CDH1 – Cadherin-1, Sus scrofa

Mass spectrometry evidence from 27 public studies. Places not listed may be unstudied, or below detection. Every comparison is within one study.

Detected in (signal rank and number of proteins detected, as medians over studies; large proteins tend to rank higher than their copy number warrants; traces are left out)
  stomach fundus	#77 of 2400 (1 study)
  anterior pituitary cells	#210 of 6400 (1 study)
  endometrium	#320 of 5100 (1 study)
  ileum	#300 of 3300 (1 study)
  stomach pylorus	#310 of 3000 (1 study)
  distal colon	#420 of 3200 (1 study)
  articular cartilage	#190 of 520 (1 study)
  cecum	#540 of 3500 (1 study)
  blood plasma	#330 of 1000 (1 study)
  pancreas	#900 of 6500 (2 studies, 520 to 1300)
  proximal colon	#720 of 3500 (1 study)
  pancreatic ductal organoids	#1200 of 8300 (1 study)
  cerebrospinal fluid	#370 of 740 (1 study)
  duodenum	#1000 of 3500 (1 study)
  jejunum	#990 of 3500 (1 study)
  lung	#1200 of 4600 (1 study)
  breast	#850 of 2200 (1 study)
  lung	#1400 of 4200 (2 studies, 1300 to 1600)
  liver	#1300 of 3700 (2 studies, 1300 to 1400)
  jejunum (Sus scrofa domesticus with Porcine epidemic diarrhea virus)	#790 of 1300 (1 study)
  jejunum	#810 of 1300 (1 study)
  sperm	#1200 of 1800 (1 study)
  lung lower lobe	#1700 of 3200 (1 study)
  IPEC-J2 cells	#1300 of 2000 (1 study)
  lung upper lobe	#1600 of 2900 (1 study)
  IPEC-J2 cells (Sus scrofa with Salmonella enterica)	#1400 of 2100 (1 study)
  kidney	#1800 of 3300 (1 study)
  pituitary gland	#3100 of 6400 (1 study)

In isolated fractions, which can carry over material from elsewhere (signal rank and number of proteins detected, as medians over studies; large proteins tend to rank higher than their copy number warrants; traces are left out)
  gastric parietal cells, stimulation-associated vesicles	#150 of 2400 (1 study)
  gastric parietal cells, tubulovesicles	#170 of 2400 (1 study)
  seminal plasma, extracellular vesicles	#240 of 1500 (4 studies, 230 to 280)
  blood plasma, depleted of abundant proteins	#300 of 1100 (1 study)